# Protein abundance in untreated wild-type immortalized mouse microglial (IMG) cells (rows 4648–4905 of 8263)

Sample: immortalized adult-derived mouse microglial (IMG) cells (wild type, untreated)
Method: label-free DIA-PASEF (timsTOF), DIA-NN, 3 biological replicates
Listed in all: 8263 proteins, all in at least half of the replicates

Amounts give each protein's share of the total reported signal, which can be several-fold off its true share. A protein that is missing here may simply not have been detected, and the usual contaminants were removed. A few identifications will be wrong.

| Symbol | Description | Amount (ppm) | Seen in |
| --- | --- | --- | --- |
| Malsu1 | Mitochondrial assembly of ribosomal large subunit protein 1 | 26 | 3/3 |
| Spc25 | Kinetochore protein Spc25 | 26 | 3/3 |
| Taf2 | Transcription initiation factor TFIID subunit 2 | 26 | 3/3 |
| Trub1 | Pseudouridylate synthase TRUB1 | 26 | 3/3 |
| Trex1 | Three-prime repair exonuclease 1 | 26 | 3/3 |
| Lipe | Hormone-sensitive lipase | 26 | 3/3 |
| Dnajc21 | DnaJ homolog subfamily C member 21 | 26 | 3/3 |
| Actr6 | Actin-related protein 6 | 26 | 3/3 |
| Polr3d | DNA-directed RNA polymerase III subunit RPC4 | 26 | 3/3 |
| Zfand5 | AN1-type zinc finger protein 5 | 26 | 3/3 |
| Rpusd2 | Pseudouridylate synthase RPUSD2 | 26 | 3/3 |
| Tbl1xr1 | F-box-like/WD repeat-containing protein TBL1XR1 | 26 | 3/3 |
| Gpatch11 | G patch domain-containing protein 11 | 26 | 3/3 |
| Stim1 | Stromal interaction molecule 1 | 26 | 3/3 |
| Mfn2 | Mitofusin-2 | 26 | 3/3 |
| Ydjc | Carbohydrate deacetylase | 26 | 3/3 |
| Ints6 | Integrator complex subunit 6 | 26 | 3/3 |
| Cd36 | Platelet glycoprotein 4 | 26 | 3/3 |
| Afdn | Afadin | 26 | 3/3 |
| Cd37 | Leukocyte antigen CD37 | 26 | 3/3 |
| Phka2 | Phosphorylase b kinase regulatory subunit alpha, liver isoform | 26 | 3/3 |
| Psen2 | Presenilin-2 | 26 | 3/3 |
| Tdp2 | Tyrosyl-DNA phosphodiesterase 2 | 26 | 3/3 |
| Ldlrap1 | Low density lipoprotein receptor adapter protein 1 | 26 | 3/3 |
| Tnfaip2 | Tumor necrosis factor alpha-induced protein 2 | 26 | 3/3 |
| Cetn2 | Centrin-2 | 26 | 3/3 |
| Wdr45b | WD repeat domain phosphoinositide-interacting protein 3 | 26 | 3/3 |
| Atp6v0a2 | V-type proton ATPase 116 kDa subunit a 2 | 26 | 3/3 |
| Zc3h7b | Zinc finger CCCH type-containing 7B | 26 | 3/3 |
| Slc27a4 | Long-chain fatty acid transport protein 4 | 26 | 3/3 |
| Rhoc | Rho-related GTP-binding protein RhoC | 26 | 3/3 |
| Gcnt1 | Beta-1,3-galactosyl-O-glycosyl-glycoprotein beta-1,6-N-acetylglucosaminyltransferase | 26 | 3/3 |
| Tmem160 | Transmembrane protein 160 | 26 | 3/3 |
| Rnasel | 2-5A-dependent ribonuclease | 26 | 3/3 |
| Tor2a | Torsin-2A | 26 | 3/3 |
| Lipt1 | Lipoyl amidotransferase LIPT1, mitochondrial | 26 | 3/3 |
| Dhrs11 | Dehydrogenase/reductase SDR family member 11 | 26 | 3/3 |
| Wtap | Pre-mRNA-splicing regulator WTAP | 26 | 3/3 |
| Pclaf | PCNA-associated factor | 26 | 3/3 |
| Ccdc166 | Coiled-coil domain-containing 166 | 26 | 3/3 |
| Dlgap4 | Disks large-associated protein 4 | 26 | 3/3 |
| Scaf1 | Splicing factor, arginine/serine-rich 19 | 26 | 3/3 |
| Vars2 | Valine--tRNA ligase, mitochondrial | 26 | 3/3 |
| Pde6d | Retinal rod rhodopsin-sensitive cGMP 3',5'-cyclic phosphodiesterase subunit delta | 26 | 3/3 |
| Szt2 | KICSTOR complex protein SZT2 | 26 | 3/3 |
| Prr14l | Proline-rich 14-like | 26 | 3/3 |
| Tubb2b | Tubulin beta-2B chain | 26 | 2/3 |
| Cep55 | Centrosomal protein of 55 kDa | 26 | 3/3 |
| Nr3c1 | Glucocorticoid receptor | 26 | 3/3 |
| Slc12a9 | Solute carrier family 12 member 9 | 26 | 3/3 |
| Ncapg2 | Condensin-2 complex subunit G2 | 26 | 3/3 |
| Rsrc2 | Arginine/serine-rich coiled-coil protein 2 | 26 | 3/3 |
| Arhgap27 | Rho GTPase-activating protein 27 | 26 | 3/3 |
| Hfe | Hereditary hemochromatosis protein homolog | 26 | 3/3 |
| Slc16a3 | Monocarboxylate transporter 4 | 26 | 3/3 |
| Slirp | SRA stem-loop-interacting RNA-binding protein, mitochondrial | 26 | 3/3 |
| Appl2 | DCC-interacting protein 13-beta | 26 | 3/3 |
| Camkk2 | Calcium/calmodulin-dependent protein kinase kinase 2 | 26 | 3/3 |
| Slc29a2 | Equilibrative nucleoside transporter 2 | 26 | 3/3 |
| Dock1 | Dedicator of cytokinesis protein 1 | 26 | 3/3 |
| Rab6b | Ras-related protein Rab-6B | 26 | 3/3 |
| Ndufc2 | NADH dehydrogenase [ubiquinone] 1 subunit C2 | 26 | 3/3 |
| Map4k4 | Mitogen-activated protein kinase kinase kinase kinase 4 | 26 | 3/3 |
| Secisbp2l | Selenocysteine insertion sequence-binding protein 2-like | 26 | 3/3 |
| Mrpl55 | Large ribosomal subunit protein mL55 | 26 | 3/3 |
| Usp25 | Ubiquitin carboxyl-terminal hydrolase 25 | 26 | 3/3 |
| Atf2 | Cyclic AMP-dependent transcription factor ATF-2 | 26 | 3/3 |
| Dpagt1 | UDP-N-acetylglucosamine--dolichyl-phosphate N-acetylglucosaminephosphotransferase | 26 | 3/3 |
| Pip4p1 | Type 1 phosphatidylinositol 4,5-bisphosphate 4-phosphatase | 26 | 3/3 |
| Pole2 | DNA polymerase epsilon subunit 2 | 26 | 3/3 |
| Atp9b | Probable phospholipid-transporting ATPase IIB | 26 | 3/3 |
| Dlg1 | Disks large homolog 1 | 26 | 3/3 |
| Gramd1a | Protein Aster-A | 26 | 3/3 |
| Tusc3 | Dolichyl-diphosphooligosaccharide--protein glycosyltransferase subunit TUSC3 | 26 | 3/3 |
| Cdk13 | Cyclin-dependent kinase 13 | 26 | 3/3 |
| Kif22 | Kinesin-like protein KIF22 | 26 | 3/3 |
| Pkp1 | Plakophilin-1 | 26 | 3/3 |
| Nr2c1 | Nuclear receptor subfamily 2 group C member 1 | 26 | 3/3 |
| Ints10 | Integrator complex subunit 10 | 26 | 3/3 |
| Mrps28 | Small ribosomal subunit protein bS1m | 26 | 3/3 |
| Thap12 | 52 kDa repressor of the inhibitor of the protein kinase | 26 | 3/3 |
| Gzf1 | GDNF-inducible zinc finger protein 1 | 26 | 3/3 |
| Cggbp1 | CGG triplet repeat-binding protein 1 | 26 | 3/3 |
| Tha1 | L-threonine aldolase | 25 | 3/3 |
| Rfx7 | DNA-binding protein RFX7 | 25 | 3/3 |
| Pan2 | PAN2-PAN3 deadenylation complex catalytic subunit Pan2 | 25 | 3/3 |
| Tgfbrap1 | Transforming growth factor-beta receptor-associated protein 1 | 25 | 3/3 |
| Haus3 | HAUS augmin-like complex subunit 3 | 25 | 3/3 |
| Pofut2 | GDP-fucose protein O-fucosyltransferase 2 | 25 | 3/3 |
| Ak6 | Adenylate kinase isoenzyme 6 | 25 | 3/3 |
| Slfn9 | Schlafen family member 9 | 25 | 3/3 |
| Dlgap5 | Disks large-associated protein 5 | 25 | 3/3 |
| Piezo1 | Piezo-type mechanosensitive ion channel component 1 | 25 | 3/3 |
| Mrtfa | Myocardin-related transcription factor A | 25 | 3/3 |
| Coil | Coilin | 25 | 3/3 |
| Arrdc1 | Arrestin domain-containing protein 1 | 25 | 3/3 |
| Cks2 | Cyclin-dependent kinases regulatory subunit 2 | 25 | 3/3 |
| Ciao3 | Cytosolic iron-sulfur assembly component 3 | 25 | 3/3 |
| Nme3 | Nucleoside diphosphate kinase 3 | 25 | 3/3 |
| Dnajc24 | DnaJ homolog subfamily C member 24 | 25 | 3/3 |
| Srcap | Snf2-related CREBBP activator protein | 25 | 3/3 |
| Klc4 | Kinesin light chain 4 | 25 | 3/3 |
| Notch2 | Neurogenic locus notch homolog protein 2 | 25 | 3/3 |
| Retreg1 | Reticulophagy regulator 1 | 25 | 3/3 |
| Isy1 | Pre-mRNA-splicing factor ISY1 homolog | 25 | 3/3 |
| Syvn1 | E3 ubiquitin-protein ligase synoviolin | 25 | 3/3 |
| Fam20b | Glycosaminoglycan xylosylkinase | 25 | 3/3 |
| Polr3e | DNA-directed RNA polymerase III subunit RPC5 | 25 | 3/3 |
| Nelfa | Negative elongation factor A | 25 | 3/3 |
| Ccz1 | Vacuolar fusion protein CCZ1 homolog | 25 | 3/3 |
| Usp46 | Ubiquitin carboxyl-terminal hydrolase 46 | 25 | 3/3 |
| Dph7 | Diphthine methyltransferase | 25 | 3/3 |
| Gle1 | mRNA export factor GLE1 | 25 | 3/3 |
| Homer3 | Homer protein homolog 3 | 25 | 3/3 |
| Shfl | Shiftless antiviral inhibitor of ribosomal frameshifting protein homolog | 25 | 3/3 |
| Rpp14 | Ribonuclease P protein subunit p14 | 25 | 3/3 |
| Psme3ip1 | PSME3-interacting protein | 25 | 3/3 |
| Tmem147 | BOS complex subunit TMEM147 | 25 | 3/3 |
| Pars2 | Probable proline--tRNA ligase, mitochondrial | 25 | 3/3 |
| Rnf17 | RING finger protein 17 | 25 | 3/3 |
| Atr | Serine/threonine-protein kinase ATR | 25 | 3/3 |
| Kansl2 | KAT8 regulatory NSL complex subunit 2 | 25 | 3/3 |
| Armc1 | Armadillo repeat-containing protein 1 | 25 | 3/3 |
| Arhgap44 | Rho GTPase-activating protein 44 | 25 | 3/3 |
| Ak1 | Adenylate kinase isoenzyme 1 | 25 | 3/3 |
| Vps13d | Vacuolar protein sorting 13D | 25 | 3/3 |
| Setd2 | Histone-lysine N-methyltransferase SETD2 | 25 | 3/3 |
| Uba7 | Ubiquitin-like modifier-activating enzyme 7 | 25 | 3/3 |
| Psmd10 | 26S proteasome non-ATPase regulatory subunit 10 | 25 | 3/3 |
| Zfp65 | Zfp71-rs1 protein | 25 | 3/3 |
| Pex11b | Peroxisomal membrane protein 11B | 25 | 3/3 |
| Ttf2 | Transcription termination factor 2 | 25 | 3/3 |
| Cox20 | Cytochrome c oxidase assembly protein COX20, mitochondrial | 25 | 3/3 |
| Golph3 | Golgi phosphoprotein 3 | 25 | 3/3 |
| App | Amyloid-beta precursor protein | 25 | 3/3 |
| Ccny | Cyclin-Y | 25 | 3/3 |
| Naa16 | N-alpha-acetyltransferase 16, NatA auxiliary subunit | 25 | 3/3 |
| Rab22a | Ras-related protein Rab-22A | 25 | 3/3 |
| Msl2 | E3 ubiquitin-protein ligase MSL2 | 25 | 3/3 |
| Deptor | DEP domain-containing mTOR-interacting protein | 25 | 3/3 |
| Prkag2 | 5'-AMP-activated protein kinase subunit gamma-2 | 25 | 3/3 |
| Haus6 | HAUS augmin-like complex, subunit 6 | 25 | 3/3 |
| Kbtbd2 | Kelch repeat and BTB domain-containing protein 2 | 25 | 3/3 |
| Q3TTL0 | Uncharacterized protein C3orf38 homolog | 25 | 3/3 |
| Ppox | Protoporphyrinogen oxidase | 25 | 3/3 |
| Q9CRC3 | UPF0235 protein C15orf40 homolog | 25 | 3/3 |
| Mrpl17 | Large ribosomal subunit protein bL17m | 25 | 3/3 |
| Oard1 | ADP-ribose glycohydrolase OARD1 | 25 | 3/3 |
| Ap1s1 | AP-1 complex subunit sigma-1A | 25 | 3/3 |
| Ccdc88c | Protein Daple | 25 | 3/3 |
| Fbxo7 | F-box only protein 7 | 25 | 3/3 |
| Sowahc | Ankyrin repeat domain-containing protein SOWAHC | 25 | 3/3 |
| Cog6 | Conserved oligomeric Golgi complex subunit 6 | 25 | 3/3 |
| Gins4 | DNA replication complex GINS protein SLD5 | 25 | 3/3 |
| Arhgap18 | Rho GTPase-activating protein 18 | 25 | 3/3 |
| Lrch1 | Leucine-rich repeat and calponin homology domain-containing protein 1 | 25 | 3/3 |
| Radx | RPA-related protein RADX | 25 | 3/3 |
| Ints5 | Integrator complex subunit 5 | 25 | 3/3 |
| Fabp3 | Fatty acid-binding protein, heart | 25 | 3/3 |
| Cox16 | Cytochrome c oxidase assembly protein COX16 homolog, mitochondrial | 25 | 3/3 |
| Kif16b | Kinesin-like protein KIF16B | 25 | 3/3 |
| Gm11634 | Predicted gene 11634 | 25 | 3/3 |
| Sh2b1 | SH2B adapter protein 1 | 25 | 3/3 |
| Apex2 | DNA-(apurinic or apyrimidinic site) endonuclease 2 | 25 | 3/3 |
| Mib1 | E3 ubiquitin-protein ligase MIB1 | 25 | 3/3 |
| Sergef | Secretion-regulating guanine nucleotide exchange factor | 25 | 3/3 |
| Arl6ip1 | ADP-ribosylation factor-like protein 6-interacting protein 1 | 25 | 3/3 |
| Elp6 | Elongator complex protein 6 | 25 | 3/3 |
| Pip4k2c | Phosphatidylinositol 5-phosphate 4-kinase type-2 gamma | 25 | 3/3 |
| Dennd4b | DENN domain-containing protein 4B | 25 | 3/3 |
| Exoc7 | Exocyst complex component 7 | 25 | 3/3 |
| Ammecr1l | AMMECR1-like protein | 25 | 3/3 |
| Slc44a1 | Choline transporter-like protein 1 | 25 | 3/3 |
| Nup42 | Nucleoporin NUP42 | 25 | 3/3 |
| Med27 | Mediator of RNA polymerase II transcription subunit 27 | 25 | 3/3 |
| Tmem263 | Transmembrane protein 263 | 24 | 3/3 |
| Fbxw11 | F-box/WD repeat-containing protein 11 | 24 | 3/3 |
| Ckmt1 | Creatine kinase U-type, mitochondrial | 24 | 3/3 |
| Mllt1 | Btk-PH-domain binding protein | 24 | 3/3 |
| Map3k4 | Mitogen-activated protein kinase kinase kinase 4 | 24 | 3/3 |
| Zcchc7 | Zinc finger CCHC domain-containing protein 7 | 24 | 3/3 |
| Mkln1 | Muskelin | 24 | 3/3 |
| Nanp | N-acylneuraminate-9-phosphatase | 24 | 3/3 |
| Zbtb33 | Transcriptional regulator Kaiso | 24 | 3/3 |
| Erc1 | ELKS/Rab6-interacting/CAST family member 1 | 24 | 3/3 |
| Zgpat | Zinc finger CCCH-type with G patch domain-containing protein | 24 | 3/3 |
| Tdg | G/T mismatch-specific thymine DNA glycosylase | 24 | 3/3 |
| Pyroxd1 | Pyridine nucleotide-disulfide oxidoreductase domain-containing protein 1 | 24 | 3/3 |
| Coa5 | Cytochrome c oxidase assembly factor 5 | 24 | 3/3 |
| Lacc1 | Purine nucleoside phosphorylase LACC1 | 24 | 3/3 |
| Otud7b | OTU domain-containing protein 7B | 24 | 3/3 |
| Aatk | Serine/threonine-protein kinase LMTK1 | 24 | 3/3 |
| Dhdds | Dehydrodolichyl diphosphate synthase complex subunit Dhdds | 24 | 3/3 |
| Ergic2 | Endoplasmic reticulum-Golgi intermediate compartment protein 2 | 24 | 3/3 |
| Mta3 | Metastasis-associated protein MTA3 | 24 | 3/3 |
| Ankrd27 | Ankyrin repeat domain-containing protein 27 | 24 | 3/3 |
| Cebpb | CCAAT/enhancer-binding protein beta | 24 | 3/3 |
| Smcr8 | Guanine nucleotide exchange protein SMCR8 | 24 | 3/3 |
| Cmtm6 | CKLF-like MARVEL transmembrane domain-containing protein 6 | 24 | 3/3 |
| Cdk14 | Cyclin-dependent kinase 14 | 24 | 3/3 |
| Nrf1 | Nuclear respiratory factor 1 | 24 | 3/3 |
| Tubgcp4 | Gamma-tubulin complex component 4 | 24 | 3/3 |
| Tmbim6 | Bax inhibitor 1 | 24 | 3/3 |
| Gmeb1 | Glucocorticoid modulatory element-binding protein 1 | 24 | 3/3 |
| Taf5 | Transcription initiation factor TFIID subunit 5 | 24 | 3/3 |
| Pi4kb | Phosphatidylinositol 4-kinase beta | 24 | 3/3 |
| Micu1 | Calcium uptake protein 1, mitochondrial | 24 | 3/3 |
| Abraxas1 | BRCA1-A complex subunit Abraxas 1 | 24 | 3/3 |
| Nat9 | Alpha/beta-tubulin-N-acetyltransferase 9 | 24 | 3/3 |
| Dhrs3 | Short-chain dehydrogenase/reductase 3 | 24 | 3/3 |
| Pdzd8 | PDZ domain-containing protein 8 | 24 | 3/3 |
| Wwp2 | NEDD4-like E3 ubiquitin-protein ligase WWP2 | 24 | 3/3 |
| Aurka | Aurora kinase A | 24 | 3/3 |
| Phf2 | Lysine-specific demethylase PHF2 | 24 | 3/3 |
| Aldh6a1 | Methylmalonate-semialdehyde/malonate-semialdehyde dehydrogenase [acylating], mitochondrial | 24 | 3/3 |
| Gins2 | DNA replication complex GINS protein PSF2 | 24 | 3/3 |
| Shprh | E3 ubiquitin-protein ligase SHPRH | 24 | 3/3 |
| Tmtc3 | Protein O-mannosyl-transferase TMTC3 | 24 | 3/3 |
| Rasa4 | Ras GTPase-activating protein 4 | 24 | 3/3 |
| Csnk1g3 | Casein kinase I isoform gamma-3 | 24 | 3/3 |
| Csad | Cysteine sulfinic acid decarboxylase | 24 | 3/3 |
| Ccdc12 | Coiled-coil domain-containing protein 12 | 24 | 3/3 |
| Satb2 | DNA-binding protein SATB2 | 24 | 3/3 |
| Nsd3 | Histone-lysine N-methyltransferase NSD3 | 24 | 3/3 |
| 5031439G07Rik | RIKEN cDNA 5031439G07 gene | 24 | 3/3 |
| Phf8 | Histone lysine demethylase PHF8 | 24 | 3/3 |
| Nsmce2 | E3 SUMO-protein ligase NSE2 | 24 | 3/3 |
| Dnajc16 | DnaJ homolog subfamily C member 16 | 24 | 3/3 |
| Abl2 | Tyrosine-protein kinase ABL2 | 24 | 3/3 |
| Hdac8 | Histone deacetylase 8 | 24 | 3/3 |
| Plxna1 | Plexin-A1 | 24 | 3/3 |
| Arsg | Arylsulfatase G | 24 | 3/3 |
| Pus7l | Pseudouridylate synthase PUS7L | 24 | 3/3 |
| Igbp1 | Immunoglobulin-binding protein 1 | 24 | 3/3 |
| Irak2 | Interleukin-1 receptor-associated kinase-like 2 | 24 | 3/3 |
| Stk10 | Serine/threonine-protein kinase 10 | 24 | 3/3 |
| Plekhf1 | Pleckstrin homology domain-containing family F member 1 | 24 | 3/3 |
| Mcee | Methylmalonyl-CoA epimerase, mitochondrial | 24 | 3/3 |
| Trmt10a | tRNA methyltransferase 10 homolog A | 24 | 3/3 |
| Cdk8 | Cyclin-dependent kinase 8 | 24 | 3/3 |
| Znf512 | Zinc finger protein 512 | 24 | 3/3 |
| Cnot11 | CCR4-NOT transcription complex subunit 11 | 24 | 3/3 |
| Hras | GTPase HRas | 24 | 3/3 |
| Stau1 | Double-stranded RNA-binding protein Staufen homolog 1 | 24 | 3/3 |
| Kcnn4 | Intermediate conductance calcium-activated potassium channel protein 4 | 24 | 3/3 |
| Nav1 | Neuron navigator 1 | 24 | 3/3 |
| Sppl2a | Signal peptide peptidase-like 2A | 24 | 3/3 |
| Ibtk | Inhibitor of Bruton tyrosine kinase | 24 | 3/3 |
| Man1a2 | Mannosyl-oligosaccharide 1,2-alpha-mannosidase IB | 24 | 3/3 |
| Pithd1 | PITH domain-containing protein 1 | 24 | 3/3 |
| Rprd1b | Regulation of nuclear pre-mRNA domain-containing protein 1B | 24 | 3/3 |
| Mroh6 | Maestro heat-like repeat family member 6 | 24 | 2/3 |
| Kif7 | Kinesin-like protein KIF7 | 24 | 3/3 |
| Rai1 | Retinoic acid-induced protein 1 | 24 | 3/3 |
| Madd | MAP kinase-activating death domain protein | 24 | 3/3 |
| Abcc4 | ATP-binding cassette sub-family C member 4 | 24 | 3/3 |
| Trim14 | Tripartite motif-containing protein 14 | 24 | 3/3 |
| Aars2 | Alanine--tRNA ligase, mitochondrial | 24 | 3/3 |